## PPIA (Peptidyl-prolyl cis-trans isomerase A) in Bos taurus

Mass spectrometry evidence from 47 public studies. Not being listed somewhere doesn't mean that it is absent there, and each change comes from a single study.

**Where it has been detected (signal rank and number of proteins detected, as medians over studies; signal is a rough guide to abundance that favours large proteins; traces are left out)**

- granulosa cells  rank 17 of 4100 (1 study)
- soft palate epithelial cells (Bos taurus with Foot-and-mouth disease virus)  rank 16 of 2400 (1 study)
- submandibular gland  rank 19 of 3100 (1 study)
- corpus luteum  rank 20 of 1700 (1 study)
- myoblasts  rank 45 of 4800 (1 study)
- MDBK cells  rank 49 of 3100 (1 study)
- MDBK cells (Bos taurus with Caprine alphaherpesvirus 1)  rank 66 of 3100 (1 study)
- anterior pituitary  rank 82 of 3800 (1 study)
- vitreous humor  rank 47 of 1200 (1 study)
- arcuate nucleus  rank 100 of 4300 (1 study)
- testis  rank 110 of 4400 (1 study)
- milk somatic cells  rank 65 of 1500 (1 study)
- kidney  rank 140 of 5200 (1 study)
- oocytes  rank 60 of 700 (2 studies, 33 to 87)
- rumen wall  rank 54 of 560 (1 study)
- sour cream (microbial community with Bos taurus)  rank 48 of 400 (1 study)
- cumulus cells  rank 120 of 2100 (1 study)
- cottage cheese (microbial community with Bos taurus)  rank 74 of 700 (1 study)
- rumen epithelium  rank 160 of 3000 (1 study)
- milk  rank 66 of 400 (3 studies, 35 to 120)
- cerebral cortex  rank 130 of 1200 (1 study)
- long bone  rank 35 of 90 (1 study)
- blood serum  rank 74 of 400 (1 study)
- yogurt (microbial community with Bos taurus)  rank 94 of 580 (1 study)
- Brie cheese (microbial community with Bos taurus)  rank 150 of 1400 (1 study)
- liver  rank 120 of 720 (1 study)
- kefir (microbial community with Bos taurus)  rank 94 of 390 (1 study)
- milk (Bos mutus with Bos taurus)  rank 97 of 410 (1 study)
- peripheral blood lymphocytes  rank 300 of 1900 (1 study)
- blastocyst  rank 320 of 2200 (2 studies, 48 to 590)
- embryo  rank 290 of 1700 (1 study)
- foodcrust  rank 120 of 230 (1 study)
- 4-6 cell embryo  rank 380 of 1600 (1 study)
- skeletal muscle  rank 290 of 940 (1 study)
- 8-12 cell embryo  rank 570 of 1600 (1 study)
- longissimus thoracis muscle  rank 370 of 600 (1 study)
- sperm  rank 790 of 1700 (3 studies, 490 to 1100)

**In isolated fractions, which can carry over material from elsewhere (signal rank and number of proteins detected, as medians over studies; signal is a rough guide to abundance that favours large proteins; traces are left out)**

- endometrium, decellularized extracellular matrix  rank 36 of 1900 (1 study)
- ovarian medulla, decellularized extracellular matrix  rank 54 of 2200 (1 study)
- lens cortex, soluble fraction  rank 39 of 710 (1 study)
- ovarian cortex, decellularized extracellular matrix  rank 67 of 1900 (1 study)
- milk, extracellular vesicles  rank 36 of 500 (2 studies, 22 to 49)
- oviduct, decellularized extracellular matrix  rank 84 of 2500 (1 study)
- infant formula, extracellular vesicles  rank 56 of 480 (1 study)
- rod outer segments, membranes  rank 160 of 2900 (1 study)
- uterine fluid, extracellular vesicles  rank 140 of 1600 (2 studies, 120 to 160)
- bone, guanidine HCl extract  rank 88 of 620 (1 study)
- lens cortex, insoluble fraction  rank 150 of 1200 (1 study)
- BL20 cells, extracellular vesicles (Bos taurus with Theileria annulata)  rank 130 of 810 (1 study)
- seminal plasma, extracellular vesicles  rank 190 of 1800 (1 study)
- bone, hydroxylamine extract  rank 95 of 410 (1 study)
- retinal rod outer segment discs, membranes  rank 94 of 380 (1 study)
- heart, mitochondria  rank 460 of 3500 (1 study)
- blood serum, filter-retained particles  rank 290 of 1100 (1 study)

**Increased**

- TNFα/IL-6/sIL-6R cytokines vs untreated [culture medium of knee articular cartilage explants from 1-2-week-old calves]: 2.1-fold (n=3)
- dexamethasone vs untreated [culture medium of knee articular cartilage explants from 1-2-week-old calves]: 1.6-fold (n=3)
- blastocyst vs 8-12 cell stage [pools of 4 in vivo-developed embryos from Holstein donor cows]: 2.6-fold (n=4)
- heat inactivation after EV depletion vs no heat inactivation [small extracellular vesicles isolated by ultracentrifugation from foetal bovine serum]: 2.8-fold (n=3)

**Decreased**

- pregnancy month >7 vs month 1-2 [corpus luteum of German Fleckvieh dairy cows]: 1.6-fold (n=8)

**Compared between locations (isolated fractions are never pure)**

- outer cortex region 2 vs inner cortex [insoluble fraction of lens cortex fiber cells from bovine lenses]: 2.2-fold lower (n=4)